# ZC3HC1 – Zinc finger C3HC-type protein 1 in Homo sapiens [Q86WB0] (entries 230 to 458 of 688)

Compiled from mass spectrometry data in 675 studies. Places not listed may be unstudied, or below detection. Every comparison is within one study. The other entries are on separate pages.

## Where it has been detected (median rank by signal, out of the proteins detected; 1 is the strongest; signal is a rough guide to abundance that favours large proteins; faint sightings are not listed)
  MIA PaCa-2 cells  #3000 of 6100 (8 studies, middle half 2800 to 3300)
  aortic endothelial cells  #3600 of 8600 (1 study)
  CD34+ bone marrow cells  #2500 of 4100 (1 study)
  lung endothelial cells  #3600 of 8500 (1 study)
  SET-2 cells  #3000 of 5900 (1 study)
  imBMEP-A cells  #2300 of 3500 (1 study)
  HD-MB03 cells  #2600 of 4300 (2 studies, 2200 to 3000)
  TEX cells  #3200 of 6800 (1 study)
  OCI-Ly1 cells  #3500 of 7900 (1 study)
  MDA-MB-231-LM2 cells  #2900 of 5600 (1 study)
  SNU-423 cells  #3200 of 6600 (1 study)
  ACHN cells  #2300 of 3400 (1 study)
  HFFF2 cells (Homo sapiens with Human betaherpesvirus 5)  #3200 of 6800 (1 study)
  placenta barrier model  #3300 of 7000 (1 study)
  Caki-1 cells  #2300 of 3400 (1 study)
  RH36 cells  #2600 of 4300 (1 study)
  hematopoietic stem cells  #2300 of 3500 (1 study)
  EA.hy926 cells  #3500 of 7900 (2 studies, 2600 to 4400)
  RCC4 cells  #3200 of 6300 (1 study)
  MCF10A cells  #3400 of 7200 (5 studies, 2200 to 4600)
  PC-3 cells  #3300 of 6900 (7 studies, 2700 to 4100)
  NCI-H1975 cells  #3600 of 7900 (1 study)
  umbilical vein endothelial cells  #3100 of 6200 (2 studies, 2800 to 3500)
  kidney endothelial cells  #3700 of 8500 (1 study)
  valve interstitial cells  #3500 of 7600 (1 study)
  low-grade serous ovarian carcinoma cell lines  #3000 of 5500 (1 study)
  prostate cancer cells  #3700 of 8400 (2 studies, 3600 to 3700)
  HL-60 cells  #3100 of 5800 (2 studies, 2700 to 3400)
  fibroblasts (Homo sapiens with human cytomegalovirus)  #3300 of 6600 (1 study)
  liver sinusoidal endothelial cells  #3300 of 6800 (1 study)
  HT-29 cells  #3700 of 8300 (4 studies, 3100 to 4600)
  iPSC-derived cortical neurons  #3000 of 5500 (2 studies, 2800 to 3200)
  HK-2 cells  #2700 of 4600 (2 studies, 2300 to 3200)
  MCF-7 cells  #3400 of 7000 (14 studies, middle half 3000 to 3900)
  JHOC-5 cells  #3400 of 6900 (2 studies, 2300 to 4400)
  bone marrow plasma cells  #3100 of 5900 (1 study)
  MKL-1 cells (Homo sapiens with Merkel cell polyomavirus)  #2600 of 3900 (1 study)
  NCI-H292 cells  #3200 of 6000 (1 study)
  WaGa cells (Homo sapiens with Merkel cell polyomavirus)  #2600 of 4200 (1 study)
  LOUCY cells  #2500 of 3600 (1 study)
  MDA-MB-231 cells  #3200 of 6200 (17 studies, middle half 2800 to 3300)
  tumor  #3200 of 6200 (1 study)
  SW480 and SW620 cells  #2500 of 3700 (1 study)
  iPSC-derived dopaminergic neurons  #3900 of 8800 (1 study)
  A549-ACE2 cells (Homo sapiens with Severe acute respiratory syndrome coronavirus 2)  #3100 of 5700 (3 studies, 2900 to 3500)
  AMO-1 cells  #3000 of 5300 (1 study)
  blood outgrowth endothelial cells  #3800 of 8300 (1 study)
  LPS141 cells  #3400 of 6600 (1 study)
  liver endothelial cells  #3800 of 8400 (1 study)
  LNCaP cells  #3300 of 6300 (5 studies, 1300 to 3400)
  NCI-H2030 cells  #3100 of 5600 (2 studies, 3000 to 3200)
  colon cancer cells  #3300 of 6100 (1 study)
  colorectal adenoma  #3300 of 6300 (2 studies, 2600 to 4100)
  Ewing sarcoma cells  #3600 of 7300 (1 study)
  OPM-2 cells  #3800 of 8100 (1 study)
  glioblastoma cells  #3500 of 6800 (4 studies, 2300 to 3700)
  PeTa cells  #2500 of 3700 (1 study)
  DU145 cells  #3300 of 6000 (1 study)
  MNT-1 cells  #3200 of 5800 (2 studies, 2400 to 4000)
  pluripotent stem cells  #3200 of 5600 (1 study)
  AC16 cells  #3400 of 6500 (2 studies)
  A549-ACE2 cells  #3200 of 5700 (3 studies, 2700 to 3600)
  OVCAR-3 cells  #3900 of 8700 (2 studies, 3000 to 4900)
  hepatic stellate cells  #3400 of 6400 (1 study)
  KM12L4a cells  #3200 of 5600 (1 study)
  cardiac endothelial cells  #3900 of 8400 (1 study)
  aortic smooth muscle cells  #3100 of 5300 (1 study)
  SUM159PT cells  #3200 of 5600 (4 studies, 2400 to 3600)
  RPE1 cells  #2800 of 4300 (2 studies, 1800 to 3800)
  endothelial colony forming cells  #3900 of 8300 (1 study)
  brain microvascular endothelial cells  #3000 of 5100 (4 studies, 2700 to 3500)
  UM-UC-3 cells  #3100 of 5200 (1 study)
  tumor pericytes  #3200 of 5600 (1 study)
  kidney tubular epithelial cells  #4100 of 9200 (1 study)
  SK-MEL-2 cells  #3500 of 6600 (1 study)
  THP-1 macrophages (Homo sapiens with Vaccinia virus)  #3600 of 7200 (1 study)
  iPSC-derived endothelial cells  #3500 of 6700 (1 study)
  mesangial cells  #3500 of 6800 (1 study)
  CD4+ CAR-T cells  #3100 of 5100 (1 study)
  osteosarcoma cells  #3600 of 7100 (1 study)
  Caco-2 cells (Homo sapiens with Severe acute respiratory syndrome coronavirus 2)  #3700 of 7400 (1 study)
  BT-474 cells  #3400 of 6100 (3 studies, 2600 to 4400)
  T47D cells  #3300 of 5900 (3 studies, 2200 to 4000)
  skull bone marrow  #2800 of 4300 (1 study)
  SU.86.86 cells  #3800 of 7900 (1 study)
  HUVEC  #3700 of 7500 (4 studies, 2700 to 4200)
  giant cell tumor of bone cells  #3600 of 7000 (1 study)
  Mast97 cells  #4000 of 8700 (1 study)
  tonsil  #3000 of 5000 (1 study)
  CD4+CCR6+ T cells  #3100 of 5000 (1 study)
  TT cells  #3900 of 8100 (1 study)
  Calu-3 cells (Homo sapiens with Severe acute respiratory syndrome coronavirus 2)  #3700 of 7400 (3 studies, 3700 to 4300)
  HPNE cells  #3000 of 4900 (1 study)
  PNT1A cells  #3200 of 5300 (1 study)
  differentiated neural progenitor cells  #3300 of 5900 (1 study)
  WM239A cells  #3700 of 7200 (1 study)
  HEL cells  #3200 of 5500 (1 study)
  articular chondrocytes  #3700 of 7200 (1 study)
  A673 cells  #3400 of 5900 (2 studies, 3100 to 3600)
  Caco-2 cells  #3400 of 6000 (4 studies, 2800 to 3800)
  NB1 cells  #4000 of 8300 (2 studies, 3900 to 4100)
  brain organoids (Homo sapiens with Oropouche virus)  #3200 of 5200 (1 study)
  testis  #3300 of 5700 (1 study)
  U2OS cells  #3700 of 7000 (8 studies, middle half 2800 to 4400)
  OECM-1 cells  #3600 of 6700 (1 study)
  CD4+ T cells  #3900 of 7700 (2 studies, 3700 to 4100)
  KYSE-270 cells  #4000 of 8300 (1 study)
  induced neurons  #3900 of 7600 (3 studies, 2900 to 5000)
  LGG275 astrocytoma cells  #3200 of 5300 (1 study)
  pancreatic stellate cells  #2900 of 4200 (1 study)
  HUVEC-CS cells  #3400 of 5900 (1 study)
  stem cell-derived cerebral organoids  #3300 of 5600 (1 study)
  DLD-1 cells  #4200 of 8900 (3 studies, 3300 to 4300)
  A375R cells  #3400 of 5600 (1 study)
  SK-MEL-239 cells  #3100 of 4700 (1 study)
  NCI-H23 cells  #3500 of 6100 (2 studies, 2400 to 4600)
  D283 Med cells  #4400 of 9600 (1 study)
  pancreatic tumor  #4100 of 8200 (2 studies, 3600 to 4600)
  lung  #4500 of 9800 (2 studies, 4000 to 4900)
  pericytes  #3600 of 6500 (1 study)
  coronary artery endothelial cells  #3100 of 4800 (2 studies, 3000 to 3200)
  granulosa cells  #3300 of 5200 (2 studies, 3000 to 3500)
  Flp-In 293 cells  #4000 of 7700 (1 study)
  iPSC-derived microglia  #3700 of 6700 (2 studies, 2900 to 4500)
  pericytes (Homo sapiens with Severe acute respiratory syndrome coronavirus 2)  #3700 of 6500 (1 study)
  SW1990 cells  #3800 of 7000 (1 study)
  Ewing sarcoma xenograft tumors (Homo sapiens with Mus musculus)  #3400 of 5600 (1 study)
  SEM cells  #4100 of 8100 (1 study)
  Calu-3 cells  #3900 of 7400 (2 studies, 3600 to 4300)
  THP-1 macrophages  #3400 of 5600 (4 studies, 3200 to 3600)
  pericytes (Homo sapiens with Human immunodeficiency virus 1 with Severe acute respiratory syndrome coronavirus 2)  #3700 of 6500 (1 study)
  pleura  #3400 of 5500 (1 study)
  breast tumor  #3200 of 4900 (1 study)
  dermal microvascular endothelial cells  #3800 of 6700 (2 studies, 3700 to 3800)
  fibroblasts  #3900 of 7300 (3 studies, 2900 to 4100)
  patient-derived tumoroids  #3800 of 6600 (1 study)
  bone marrow mesenchymal stem cells  #3900 of 7100 (1 study)
  induced hepatocytes  #3500 of 5900 (1 study)
  HEK293 Flp-In cells  #4200 of 8400 (1 study)
  BLM cells  #4100 of 7700 (1 study)
  22Rv1 cells  #3600 of 6000 (5 studies, 2600 to 4500)
  synovial membrane  #3900 of 7000 (1 study)
  renal proximal tubular epithelial cells  #4000 of 7500 (1 study)
  medulloblastoma tumor  #4300 of 8300 (1 study)
  astrocytes (Homo sapiens with Human immunodeficiency virus 1 with Severe acute respiratory syndrome coronavirus 2)  #3500 of 5600 (1 study)
  KCNR cells  #4400 of 8700 (1 study)
  gingival fibroblasts (Homo sapiens with Human alphaherpesvirus 1)  #3400 of 5200 (1 study)
  HFFF2 cells  #3800 of 6700 (1 study)
  pancreas  #3500 of 5400 (2 studies, 2700 to 4200)
  metastatic pancreatic ductal adenocarcinoma tumor  #3900 of 7000 (1 study)
  MAST109 cells  #4400 of 8700 (1 study)
  proximal tubular epithelial cells  #3800 of 6400 (1 study)
  liver  #4000 of 7000 (3 studies, 3400 to 4400)
  LP-1 cells  #4300 of 8100 (1 study)
  LX-2 cells  #4100 of 7300 (2 studies, 3900 to 4200)
  astrocytes (Homo sapiens with Severe acute respiratory syndrome coronavirus 2)  #3600 of 5600 (1 study)
  colon organoids  #4100 of 7500 (1 study)
  HFF-1 cells  #4100 of 7200 (2 studies, 3500 to 4700)
  astrocytes  #3600 of 5600 (1 study)
  mesenchymal stem cells  #4000 of 6900 (2 studies, 3900 to 4200)
  LS180 cells  #5000 of 11000 (1 study)
  renal proximal tubular epithelial cells (Homo sapiens with BK polyomavirus)  #4200 of 7500 (1 study)
  LM3 cells  #3500 of 5300 (1 study)
  HMy2.C1R cells  #4300 of 7700 (1 study)
  iPSC-derived macrophages  #4700 of 9100 (1 study)
  skin tumor  #4000 of 6500 (1 study)
  esophagus  #3800 of 6000 (1 study)
  bone marrow mesenchymal stromal cells  #3800 of 5800 (1 study)
  osteoblasts  #4200 of 7100 (1 study)
  A549-ACE2 cells (Homo sapiens with Severe acute respiratory syndrome-related coronavirus)  #3800 of 5700 (1 study)
  pancreatic neuroendocrine neoplasm  #4200 of 7000 (1 study)
  ovarian tumor  #4300 of 7300 (3 studies, 4100 to 4400)
  BT-20 cells  #4500 of 8100 (1 study)
  SK-MEL-147 cells  #4500 of 8000 (1 study)
  CD8+ CAR-T cells  #4000 of 6400 (1 study)
  iPSC-derived astrocytes (Homo sapiens with JC polyomavirus)  #4400 of 7600 (1 study)
  jejunal enteroids  #4200 of 6700 (1 study)
  gastric cancer cell lines  #4400 of 7500 (1 study)
  cancer-associated fibroblasts  #4200 of 6700 (2 studies, 4100 to 4300)
  kidney  #4100 of 6400 (1 study)
  HPAC cells  #4000 of 6100 (1 study)
  pelvis bone marrow  #3800 of 5500 (1 study)
  breast  #4200 of 6600 (2 studies, 3700 to 4700)
  lung tumor  #4000 of 5900 (2 studies, 3300 to 4700)
  EGI-1 cells  #4000 of 5800 (1 study)
  kidney tubulointerstitium  #4300 of 6800 (1 study)
  IMR-90 cells  #4500 of 7500 (1 study)
  cardiac organoids  #4300 of 6600 (1 study)
  A431 cells  #4700 of 8000 (2 studies, 3900 to 5600)
  KM12C cells  #4400 of 6800 (1 study)
  QBI-293 cells  #4400 of 7000 (1 study)
  LS174T cells  #4100 of 6000 (1 study)
  prostate cancer organoids  #4500 of 7100 (1 study)
  synovial fibroblasts  #4100 of 6000 (1 study)
  GP2d cells  #4200 of 6200 (1 study)
  SKOV3-IP1 cells  #4300 of 6300 (1 study)
  SW1463 cells  #5000 of 8600 (1 study)
  OV231 cells  #4600 of 7200 (1 study)
  cortical organoids  #4200 of 6100 (1 study)
  LS1034 cells  #4800 of 7900 (1 study)
  KM12SM cells  #4500 of 6700 (1 study)
  COR-L24 cells  #5000 of 8500 (1 study)
  MDA-MB-468 cells  #4500 of 6700 (3 studies, 3200 to 4600)
  NCI-H1568 cells  #4600 of 7200 (1 study)
  exocrine pancreas  #4500 of 6700 (1 study)
  colorectal tumor  #5600 of 10000 (1 study)
  microglia  #4800 of 7200 (1 study)
  pancreatic islets  #4700 of 6900 (1 study)
  liver metastasis  #4800 of 7000 (1 study)
  skin organoid epidermis  #4900 of 7100 (1 study)
  urothelial cells  #5200 of 7500 (1 study)

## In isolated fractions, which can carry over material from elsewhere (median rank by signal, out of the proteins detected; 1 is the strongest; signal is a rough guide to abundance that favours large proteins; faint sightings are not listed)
  HEK293 cells, chromatin  #790 of 4500 (1 study)
  HCT116 cells, nucleus  #610 of 2300 (1 study)
  N/TERT keratinocytes, cell surface  #760 of 2800 (1 study)
  foreskin fibroblasts, nucleus  #990 of 4500 (1 study)
  Huh7 cells, nucleus  #1200 of 4200 (1 study)
  naive pluripotent stem cells, chromatin  #1400 of 5600 (1 study)
  K562 cells, NP-40-soluble fraction  #1500 of 5400 (1 study)

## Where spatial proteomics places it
  cytosol (UniProt gives nucleus)  U2OS cells, Flp-In 293 cells, HEK293 cells, SGBS adipocytes, CFBE41o- cells, A549 cells
  nucleosol  HCC827 cells, MCF7 cells, NCI-H322 cells

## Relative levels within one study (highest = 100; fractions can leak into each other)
  SK-N-AS cells 100, HEK293T cells 55, Jurkat cells 53, CAL-33 cells 36
  HEK293T cells 100, HCT116 cells 86, RPE1 cells 75, U2OS cells 48
  Hep3B cells 100, HepG2 cells 84, Huh7 cells 75, PH5CH hepatocytes 73, down to HLF cells 47
  K562 cells 100, SK-MEL-2 cells 76, NCI-H1975 cells 68, NCI-H2030 cells 65, down to MCF7 cells 38
  Panc 10.05 cells 100, AsPC-1 cells 88, MIA PaCa-2 cells 87, PANC-1 cells 85, down to HPAC cells 36
  Hep3B cells 100, HepG2 cells 84, PH5CH-LTm cells 83, PH5CM-LTb1 cells 78, down to HLF cells 46
  KURAMOCHI cells 100, OVSAHO cells 89, A2780 cells 89, IGROV1 cells 68, down to SK-OV-3 cells 45
  MOLM-16 cells 100, K562 cells 90, NOMO-1 cells 37
  fractions of HEK293T cells: whole 100, microsomes 57, SEC61b-positive ER membrane vesicles 45